**TG 15:0_32:0**

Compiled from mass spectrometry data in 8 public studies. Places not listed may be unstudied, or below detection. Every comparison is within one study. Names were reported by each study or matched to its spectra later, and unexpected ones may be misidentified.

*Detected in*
• blood plasma (Homo sapiens) — 3 studies
• blood serum (Homo sapiens) — 1 study
• umbilical cord blood plasma (Homo sapiens) — 1 study
• T-47D cells (Homo sapiens) — 1 study
• A549 cells (Homo sapiens) — 1 study
• bone marrow-derived macrophages (Mus musculus) — 1 study

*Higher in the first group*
• acetylated LDL preload vs untreated — bone marrow-derived macrophages from male C57BL/6J mice — 7.6× (n=4)
• TLR2 ligand (48 h) vs untreated — bone marrow-derived macrophages from male C57BL/6J mice — 3.5× (n=4)
• TLR3 ligand (48 h) vs untreated — bone marrow-derived macrophages from male C57BL/6J mice — 14× (n=4)
• TLR4 ligand (48 h) vs untreated — bone marrow-derived macrophages from male C57BL/6J mice — 44× (n=4); this study has 6 more such comparisons
• TLR2 ligand (24 h) vs untreated — bone marrow-derived macrophages differentiated in culture from C57BL/6J mice — 2.4× (n=4)
• TLR4 ligand (24 h) vs untreated — bone marrow-derived macrophages differentiated in culture from C57BL/6J mice — 2× (n=4)
• TLR7 ligand (24 h) vs untreated — bone marrow-derived macrophages differentiated in culture from C57BL/6J mice — 2.5× (n=4)
• TLR9 ligand (24 h) vs untreated — bone marrow-derived macrophages differentiated in culture from C57BL/6J mice — 2.5× (n=4); this study has 5 more such comparisons
• TLR2 ligand (48 h) vs untreated, wild type — bone marrow-derived macrophages from C57BL/6J mice — quantified only in WT TLR2 (n=4)
• TLR2 ligand (48 h) vs untreated, TRIF knockout — bone marrow-derived macrophages from C57BL/6J mice — quantified only in TRIFKO TLR2 (n=4)
• TLR3 ligand (48 h) vs untreated, TRIF knockout — bone marrow-derived macrophages from C57BL/6J mice — quantified only in TRIFKO TLR3 (n=4)
• TLR2 ligand (48 h) vs untreated — bone marrow-derived macrophages from C57BL/6J mice — 10× (n=4)
• TLR3 ligand (48 h) vs untreated — bone marrow-derived macrophages from C57BL/6J mice — 22× (n=4)
• TLR4 ligand (48 h) vs untreated — bone marrow-derived macrophages from C57BL/6J mice — 53× (n=4)
• TLR7 ligand (48 h) vs untreated — bone marrow-derived macrophages from C57BL/6J mice — 75× (n=4); this study has 2 more such comparisons
• interferon-beta vs untreated — bone marrow-derived macrophages from C57BL/6J mice, wild-type — 4× (n=4)
• interferon-gamma vs untreated — bone marrow-derived macrophages from C57BL/6J mice, wild-type — 2.3× (n=4)
• TLR3 ligand vs untreated — bone marrow-derived macrophages from C57BL/6J mice, wild-type — 8.1× (n=4)
• TLR4 ligand vs untreated — bone marrow-derived macrophages from C57BL/6J mice, wild-type — 35× (n=4); this study has 4 more such comparisons
• giredestrant plus palbociclib (7 days) vs DMSO — human MCF-7 breast cancer cells — 2× (n=4)